Plasma proteome of 3-month-old male B10.D2(R101) mice [1-215 of 430]

Plasma was collected from young adult male wild-type B10.D2(R101) mice, the background strain of a line transgenic for a T cell receptor α chain. Proteins were digested without prior depletion of the abundant plasma proteins and quantified label-free.

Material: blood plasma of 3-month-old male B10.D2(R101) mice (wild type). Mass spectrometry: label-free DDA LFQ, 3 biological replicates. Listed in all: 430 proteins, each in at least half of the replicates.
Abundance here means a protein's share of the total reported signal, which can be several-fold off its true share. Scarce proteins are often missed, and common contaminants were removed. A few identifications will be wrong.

Rank,Gene name,Name,Abundance (ppm),Detected in
1,Alb,Albumin,280000,3/3
2,Tf,Serotransferrin,82000,3/3
3,Apoa1,Apolipoprotein A-I,68000,3/3
4,Pzp,Pregnancy zone protein,60000,3/3
5,Serpina1c,"Serine (or cysteine) peptidase inhibitor, clade A, member 1C",43000,3/3
6,C3,Complement C3,40000,3/3
7,Serpina3k,"Serine (or cysteine) peptidase inhibitor, clade A, member 3K",36000,3/3
8,Mug1,Murinoglobulin-1,29000,3/3
9,Hpx,Hemopexin,22000,3/3
10,Fga,Fibrinogen alpha chain,20000,3/3
11,Fgb,Fibrinogen beta chain,17000,3/3
12,Fgg,Fibrinogen gamma chain,16000,3/3
13,Hba,Hemoglobin subunit alpha,13000,3/3
14,Serpina1d,Alpha-1-antitrypsin 1-4,13000,3/3
15,Ttr,Transthyretin,12000,3/3
16,Hbbt1,Hemoglobin subunit beta-1,11000,3/3
17,Ahsg,Alpha-2-HS-glycoprotein,10000,3/3
18,Hp,Haptoglobin,9800,3/3
19,Ces1c,Carboxylesterase 1C,9700,3/3
20,Fn1,Fibronectin,9600,3/3
21,Kng1,Kininogen-1,8400,3/3
22,Serpina1e,Alpha-1-antitrypsin 1-5,7800,3/3
23,Apoa4,Apolipoprotein A-IV,7500,3/3
24,Cfh,Complement factor H,7200,3/3
25,Plg,Plasminogen,6700,3/3
26,Gc,Vitamin D-binding protein,6200,3/3
27,Apoa2,Apolipoprotein A-II,6000,3/3
28,Igkc,If kappa light chain,6000,3/3
29,Ighm,Immunoglobulin heavy constant mu,5300,3/3
30,Serpinc1,Antithrombin-III,5000,3/3
31,Apob,Apolipoprotein B-100,4900,3/3
32,Serpina1b,Serpina1a protein,4800,3/3
33,Cp,Ceruloplasmin,4700,3/3
34,Ighg2b,Immunoglobulin heavy constant gamma 2B,4700,3/3
35,Apoe,Apolipoprotein E,4400,3/3
36,Gsn,Gelsolin,4300,3/3
37,Ighg2a,Ig gamma-2A chain C region secreted form,4200,3/3
38,F2,Prothrombin,3600,3/3
39,Itih4,"Inter alpha-trypsin inhibitor, heavy chain 4",3000,3/3
40,Apoh,Beta-2-glycoprotein 1,2900,3/3
41,Cfb,Complement factor B,2600,3/3
42,Apoc1,Apolipoprotein C-I,2500,3/3
43,Serpinf2,Alpha-2-antiplasmin,2500,3/3
44,Inhca,Inhibitor of carbonic anhydrase,2400,3/3
45,C4b,Complement C4-B,2400,3/3
46,Clu,Clusterin,2400,3/3
47,C5,Complement C5,2200,3/3
48,H2-Q10,"H-2 class I histocompatibility antigen, Q10 alpha chain",2100,3/3
49,Igh-VJ558,Igh protein,2100,3/3
50,Apoc3,Apolipoprotein C-III,1900,3/3
51,Serping1,Plasma protease C1 inhibitor,1800,3/3
52,Afm,Afamin,1700,3/3
53,Orm1,Alpha-1-acid glycoprotein 1,1600,3/3
54,Hrg,Histidine-rich glycoprotein,1500,3/3
55,Vtn,Vitronectin,1400,3/3
56,Gpld1,Phosphatidylinositol-glycan-specific phospholipase D,1400,3/3
57,Cpn2,Carboxypeptidase N subunit 2,1300,3/3
58,Mup14,Major urinary protein 12,1300,3/3
59,Egfr,Epidermal growth factor receptor,1300,3/3
60,Itih2,Inter-alpha-trypsin inhibitor heavy chain H2,1300,3/3
61,Serpina6,Corticosteroid-binding globulin,1300,3/3
62,Itih1,Inter-alpha-trypsin inhibitor heavy chain H1,1200,3/3
63,Ighg3,Ig gamma-3 chain C region,1200,3/3
64,Cfi,Complement factor I,1200,3/3
65,Pon1,Serum paraoxonase/arylesterase 1,1100,3/3
66,Fetub,Fetuin-B,1000,3/3
67,C8b,Complement component C8 beta chain,950,3/3
68,C8a,Complement component C8 alpha chain,950,3/3
69,P06330,Ig heavy chain V region AC38 205.12,840,3/3
70,Qsox1,Sulfhydryl oxidase 1,770,3/3
71,Klkb1,Plasma kallikrein,770,3/3
72,Itih3,Inter-alpha-trypsin inhibitor heavy chain H3,750,3/3
73,C9,Complement component C9,740,3/3
74,Lifr,Leukemia inhibitory factor receptor,740,3/3
75,Azgp1,Zinc-alpha-2-glycoprotein,710,3/3
76,Lrg1,Leucine-rich HEV glycoprotein,680,3/3
77,Serpina3n,"Serine (or cysteine) peptidase inhibitor, clade A, member 3N",570,3/3
78,F12,Coagulation factor XII,570,3/3
79,C8g,Complement component C8 gamma chain,560,3/3
80,Cpn1,Carboxypeptidase N catalytic chain,560,3/3
81,Serpind1,Heparin cofactor 2,550,3/3
82,Saa4,Serum amyloid A-4 protein,520,3/3
83,Cfhr2,BC026782 protein,510,3/3
84,Ambp,Protein AMBP,470,3/3
85,C4bpa,C4b-binding protein,470,3/3
86,F10,Coagulation factor X,460,3/3
87,Cfd,Complement factor D,440,3/3
88,Rbp4,Retinol-binding protein 4,440,3/3
89,C7,Complement component C7,440,3/3
90,Cd5l,CD5 antigen-like,440,3/3
91,Gpx3,Glutathione peroxidase 3,430,3/3
92,Serpina1a,Alpha-1-antitrypsin 1-1,430,3/3
93,Il1rap,Interleukin-1 receptor accessory protein,410,3/3
94,Serpina10,Protein Z-dependent protease inhibitor,390,3/3
95,Lum,Lumican,370,3/3
96,Ighv1-18,Immunoglobulin heavy variable V1-18,350,3/3
97,P01654,Ig kappa chain V-III region PC 2880/PC 1229,350,3/3
98,B2m,Beta-2-microglobulin,340,3/3
99,A2IXM7,Anti-CD30 moab Ki-4 scFv,330,3/3
100,Actb,"Actin, cytoplasmic 1",300,3/3
101,Igkv12-41,Immunoglobulin kappa chain variable 12-41,300,3/3
102,Cpb2,Carboxypeptidase B2,300,3/3
103,Jchain,Immunoglobulin J chain,290,3/3
104,C1s1,Complement C1s-1 subcomponent,280,3/3
105,Igfals,Insulin-like growth factor-binding protein complex acid labile subunit,280,3/3
106,Thbs1,Thrombospondin-1,280,3/3
107,Igkv6-13,Immunoglobulin kappa variable 6-13,270,3/3
108,F13b,Coagulation factor XIII B chain,270,3/3
109,C6,Complement component C6,260,3/3
110,F13a1,Coagulation factor XIII A chain,260,3/3
111,LOC207685,Ig lambda-1 chain C region,260,3/3
112,Cfhr4,Complement factor H-related 4,250,3/3
113,Ecm1,Extracellular matrix protein 1,250,3/3
114,C1ra/C1rb,Complement C1r-A subcomponent,250,3/3
115,Mbl2,Mannose-binding protein C,250,3/3
116,Igkv9-124,Immunoglobulin kappa chain variable 9-124,240,3/3
117,Ighv7-1,Ig heavy chain V region M511,240,3/3
118,MHC integral membrane protein,Integral membrane protein,240,3/3
119,Apod,Apolipoprotein D,240,3/3
120,Kng2,Kininogen 2,240,3/3
121,Selenop,Selenoprotein P,230,3/3
122,Iglc2,Ig lambda-2 chain C region,230,3/3
123,Mbl1,Mannose-binding protein A,230,3/3
124,Agt,Angiotensinogen,220,3/3
125,Mup20,Major urinary protein 20,220,3/3
126,Ces1b,Carboxylic ester hydrolase,220,3/3
127,Cfp,Properdin,220,3/3
128,Lcat,Phosphatidylcholine-sterol acyltransferase,210,3/3
129,Apoc2,Apolipoprotein C-II,200,3/3
130,F5,Coagulation factor V,200,3/3
131,Apom,Apolipoprotein M,200,3/3
132,Q7TS98,Anti-colorectal carcinoma light chain,200,3/3
133,Pglyrp2,N-acetylmuramoyl-L-alanine amidase,200,3/3
134,P01647,Ig kappa chain V-V region HP 124E1,190,3/3
135,Serpina3m,Serine protease inhibitor A3M,180,3/3
136,Serpinf1,Pigment epithelium-derived factor,170,3/3
137,Adipoq,Adiponectin,170,3/3
138,Mgam,"Sucrase-isomaltase, intestinal",160,3/3
139,Pf4,Platelet factor 4,160,3/3
140,Ppbp,Chemokine subfamily B Cys-X-Cys,150,3/3
141,Igkv4-55,Immunoglobulin kappa variable 4-55,150,3/3
142,Igfbp2,Insulin-like growth factor-binding protein 2,140,3/3
143,Col1a1,Collagen alpha-1(I) chain,140,3/3
144,Igk,Igk protein,140,3/3
145,Hgfac,Hepatocyte growth factor activator serine protease,140,3/3
146,C1qb,Complement C1q subcomponent subunit B,140,3/3
147,Igkv5-48,Immunoglobulin kappa variable 5-48,130,3/3
148,Igkv9-120,Immunoglobulin kappa chain variable 9-120,130,3/3
149,Igkv4-57,Immunoglobulin kappa variable 4-57,130,3/3
150,Tcn2,Transcobalamin-2,130,3/3
151,CP1-10VL,CP1-10 light chain variable region,130,3/3
152,Obp1a,Odorant-binding protein 1a,130,3/3
153,Masp2,Mannan-binding lectin serine protease 2,120,3/3
154,Apon,Apolipoprotein N,120,3/3
155,Fcgbp,Mucin-2,120,3/3
156,C1qc,Complement C1q subcomponent subunit C,120,3/3
157,Q5XFY8,Ig-like domain-containing protein,120,3/3
158,Igkv1-135,Immunoglobulin kappa variable 1-135,120,3/3
159,Postn,Periostin,120,3/3
160,Pltp,Phospholipid transfer protein,120,3/3
161,C1qa,Complement C1q subcomponent subunit A,120,3/3
162,AI182371,AI182371 protein,110,3/3
163,Igkv12-44,Immunoglobulin kappa variable 12-44,110,3/3
164,Fbln1,Fibulin-1,110,3/3
165,C4a,Complement C4-A,110,3/3
166,scFv 6H8,ScFv 6H8 protein,110,3/3
167,Ca2,Carbonic anhydrase 2,100,3/3
168,Igkv7-33,Ig kappa chain V-I region S107A,100,3/3
169,Masp1,Mannan-binding lectin serine protease 1,99,3/3
170,Igh,,98,3/3
171,Ighv14-2,Immunoglobulin heavy variable 14-2,97,3/3
172,Saa1,Serum amyloid A-1 protein,96,3/3
173,Igh,Igh protein,95,3/3
174,Ighv1-78,Immunoglobulin heavy variable 1-78,94,3/3
175,Igkv5-39,Immunoglobulin kappa variable 5-39,93,3/3
176,Amy1,Alpha-amylase 1,90,3/3
177,P01725,Ig lambda-1 chain V region S178,90,3/3
178,Igkv6-15,Immunoglobulin kappa variable 6-15,89,3/3
179,Ighv1-39,Immunoglobulin heavy variable 1-39,83,3/3
180,Clec4f,C-type lectin domain family 4 member F,78,2/3
181,Apoc4,Apolipoprotein C-IV,75,3/3
182,Ighv1-62-2,Immunoglobulin heavy variable 1-62-2,73,3/3
183,Igkv4-70,Anti-MOG Z12 variable light chain,70,3/3
184,Igkv16-104,Immunoglobulin kappa variable 16-104,70,3/3
185,Ighv5-16,Immunoglobulin heavy variable 5-16,69,3/3
186,Col1a2,Collagen alpha-2(I) chain,68,3/3
187,Igkv12-38,Immunoglobulin kappa chain variable 12-38,67,3/3
188,Efemp1,EGF-containing fibulin-like extracellular matrix protein 1,65,3/3
189,Scgb1b20,ABPA20,65,3/3
190,A2NW55,E8 variable heavy chain,64,3/3
191,Igkv4-59,Ig kappa chain V-VI region NQ5-78.2.6,64,3/3
192,Igkv17-127,Immunoglobulin kappa variable 17-127,63,3/3
193,Ighv14-1,Immunoglobulin heavy variable 14-1,62,3/3
194,Crp,C-reactive protein,60,3/3
195,Igkv4-58,Ig kappa chain V-IV region S107B,59,3/3
196,Pi16,Peptidase inhibitor 16,58,3/3
197,Cpq,Carboxypeptidase Q,56,3/3
198,Q920E9,Pterin-mimicking anti-idiotope kappa chain variable region,54,3/3
199,C2,Complement C2,54,3/3
200,Ighv13-2,Immunoglobulin heavy variable 13-2,53,3/3
201,Proz,Vitamin K-dependent protein Z,51,3/3
202,Proc,Vitamin K-dependent protein C,51,3/3
203,Csf1r,Macrophage colony-stimulating factor 1 receptor,50,3/3
204,Ighv1-76,Immunoglobulin heavy variable 1-76,50,3/3
205,Ighv6-6,Immunoglobulin heavy variable 6-6,50,3/3
206,Igkv4-53,Immunoglobulin kappa variable 4-53,50,3/3
207,X5J4H8,IgG1 heavy chain VDJ region,49,3/3
208,Ighv8-12,Immunoglobulin heavy variable V8-12,49,3/3
209,Bche,Cholinesterase,49,3/3
210,Ighv1-15,Immunoglobulin heavy variable 1-15,48,3/3
211,Fcn1,Ficolin-1,48,3/3
212,P01665,Ig kappa chain V-III region PC 7043,48,3/3
213,IgG1,Ig kappa chain V-II region 26-10,47,3/3
214,Ctsb,Cathepsin B,45,3/3
215,Ighv3-6,Ig heavy chain V region 3-6,45,3/3

Albumin, serotransferrin, apolipoprotein A-I and pregnancy zone protein top the list, with complement C3, several alpha-1-antitrypsin paralogues and murinoglobulin-1 close behind. The many serpin clade A paralogues are a feature of the mouse, which carries multiple alpha-1-antitrypsin genes. Hemoglobin subunits indicate some red cell content.